**Arabidopsis seedling proteasomes purified through tagged core subunit PAG1 without ATP, against an untagged control**

The 26S proteasome consists of a barrel-shaped core protease (CP), which holds the proteolytic sites, capped by regulatory particles (RP) that recognise, unfold and feed in ubiquitylated substrates. Here proteasomes were affinity-purified from whole seedlings through a tagged version of PAG1, an alpha-ring subunit of the CP, and compared with the same procedure on untagged Col-0 seedlings. ATP was left out of the purification, and without it the CP and RP tend to come apart.

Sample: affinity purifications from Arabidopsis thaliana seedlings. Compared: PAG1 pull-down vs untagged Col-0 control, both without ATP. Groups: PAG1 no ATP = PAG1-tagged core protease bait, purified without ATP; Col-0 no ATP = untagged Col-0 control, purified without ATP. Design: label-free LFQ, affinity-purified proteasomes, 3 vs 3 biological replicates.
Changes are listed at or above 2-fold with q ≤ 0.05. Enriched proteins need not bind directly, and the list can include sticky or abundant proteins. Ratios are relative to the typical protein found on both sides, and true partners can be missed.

Of 617 proteins compared, 69 were enriched.

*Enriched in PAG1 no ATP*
* PBD1 – Proteasome subunit beta type-2-A	1500x, 3/3 agree
* PAA2 – Proteasome subunit alpha type-6-B	890x, 3/3 agree
* PBD2 – Proteasome subunit beta type-2-B	760x, 3/3 agree
* PBE1 – Proteasome subunit beta type-5-A	620x, 3/3 agree
* PAG1 – Proteasome subunit alpha type-3	520x, 3/3 agree
* PBF1 – Proteasome subunit beta type-1	480x, 3/3 agree
* PAA1 – Proteasome subunit alpha type-6-A	430x, 3/3 agree
* PBA1 – Proteasome subunit beta type-6	410x, 3/3 agree
* PBG1 – Proteasome subunit beta type-4	390x, 3/3 agree
* PAC1 – Proteasome subunit alpha type-4-A	330x, 3/3 agree
* PBC1 – Proteasome subunit beta type-3-A	230x, 3/3 agree
* PAB1 – Proteasome subunit alpha type-2-A	220x, 3/3 agree
* PAF2 – Proteasome subunit alpha type-1-B	170x, 3/3 agree
* PAF1 – Proteasome subunit alpha type-1-A	140x, 3/3 agree
* PBB1 – Proteasome subunit beta type-7-A	140x, 3/3 agree
* PAE1 – Proteasome subunit alpha type-5-A	95x, 3/3 agree
* PAE2 – Proteasome subunit alpha type-5-B	55x, 3/3 agree
* RPN2B – 26S proteasome non-ATPase regulatory subunit 1 homolog B	38x, 3/3 agree
* RPN9A – 26S proteasome non-ATPase regulatory subunit 13 homolog A	36x, 3/3 agree
* RPN8A – 26S proteasome non-ATPase regulatory subunit 7 homolog A	27x, 3/3 agree
* RPN3B – 26S proteasome non-ATPase regulatory subunit 3 homolog B	24x, 3/3 agree
* RPN5A – 26S proteasome non-ATPase regulatory subunit 12 homolog A	22x, 3/3 agree
* RPN6 – 26S proteasome non-ATPase regulatory subunit 11 homolog	22x, 3/3 agree
* RPN2A – 26S proteasome non-ATPase regulatory subunit 1 homolog A	22x, 3/3 agree
* RPT1A – 26S proteasome regulatory subunit 7 homolog A	21x, 3/3 agree
* RPT3 – 26S proteasome regulatory subunit 6B homolog	21x, 3/3 agree
* RPN7 – 26S proteasome non-ATPase regulatory subunit 6 homolog	20x, 3/3 agree
* RPN3A – 26S proteasome non-ATPase regulatory subunit 3 homolog A	20x, 3/3 agree
* RPN12A – 26S proteasome non-ATPase regulatory subunit 8 homolog A	20x, 3/3 agree
* RPN11 – 26S proteasome non-ATPase regulatory subunit 14 homolog	19x, 3/3 agree
* RPN1A – 26S proteasome non-ATPase regulatory subunit 2 homolog A	18x, 3/3 agree
* RPN10 – 26S proteasome non-ATPase regulatory subunit 4 homolog	18x, 3/3 agree
* RPT6A – 26S proteasome regulatory subunit 8 homolog A	17x, 3/3 agree
* RPN9B – 26S proteasome non-ATPase regulatory subunit 13 homolog B	17x, 3/3 agree
* RPT4B – 26S proteasome regulatory subunit S10B homolog B	17x, 3/3 agree
* RPT5A – 26S proteasome regulatory subunit 6A homolog A	13x, 3/3 agree
* RPT4A – 26S proteasome regulatory subunit 10B homolog A	12x, 3/3 agree
* RPT5B – 26S proteasome regulatory subunit 6A homolog B	9x, 3/3 agree
* At2g26780 – ARM repeat superfamily protein	7.3x, 3/3 agree
* rps15 – Small ribosomal subunit protein uS15c	3.7x, 2/2 agree
* PER22 – Peroxidase 22	3.6x, 3/3 agree
* RPN1B – 26S proteasome non-ATPase regulatory subunit 2 homolog B	3.6x, 3/3 agree
* RPS23B/RPS23A – Small ribosomal subunit protein uS12y	3x, 3/3 agree
* HSP70-1 – Heat shock 70 kDa protein 1	2.3x, 3/3 agree
* TUBB7 – Tubulin beta-7 chain	2.3x, 3/3 agree
* HSP70-3 – Heat shock 70 kDa protein 3	2.2x, 3/3 agree
* ATJ3/ATJ2 – Chaperone protein dnaJ 3	2.1x, 3/3 agree

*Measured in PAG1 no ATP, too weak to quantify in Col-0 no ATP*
* PBE2 – Proteasome subunit beta type-5-B	3/3 replicates
* At3g25545 – unknown protein	3/3 replicates
* PAD2 – Proteasome subunit alpha type-7-B	3/3 replicates
* At3g18940 – clast3-related	3/3 replicates
* At3g07640 – unknown protein	3/3 replicates
* PA200 – Proteasome activator subunit 4	3/3 replicates
* AT5G38660 – Proteasome maturation factor UMP1	3/3 replicates
* At1g67250 – Proteasome maturation factor UMP1	3/3 replicates
* RPN8B – 26S proteasome non-ATPase regulatory subunit 7 homolog B	3/3 replicates
* At3g53970 – Probable proteasome inhibitor	3/3 replicates
* At5g14710 – (thale cress) hypothetical protein	3/3 replicates
* REC1/REC2/REC3 – Protein REDUCED CHLOROPLAST COVERAGE 1	3/3 replicates
* RPN5B – 26S proteasome non-ATPase regulatory subunit 12 homolog B	3/3 replicates
* AT4G17100.1	3/3 replicates
* SKIP22 – F-box protein SKIP22	3/3 replicates
* AEE10/AEE9 – Probable acyl-activating enzyme 10	3/3 replicates
* TIG – Trigger factor-like protein TIG, Chloroplastic	3/3 replicates
* psbB – Photosystem II CP47 reaction center protein	3/3 replicates
* HSP70-2/HSP70-18 – Heat shock 70 kDa protein 2	3/3 replicates
* At5g13450 – ATP synthase subunit O, mitochondrial	3/3 replicates
* VHA-d2/VHA-d1 – V-type proton ATPase subunit d2	3/3 replicates
* UPL2/UPL1 – E3 ubiquitin-protein ligase UPL2	3/3 replicates

Core protease alpha and beta subunits lead the list, while regulatory particle subunits are enriched less strongly, as expected when ATP is left out and the two sub-complexes partly separate. Several CP assembly and capping factors were detected only with the bait: two UMP1-type maturation factors, a protein with a proteasome assembly chaperone 3 domain, the PA200 activator and a probable proteasome inhibitor.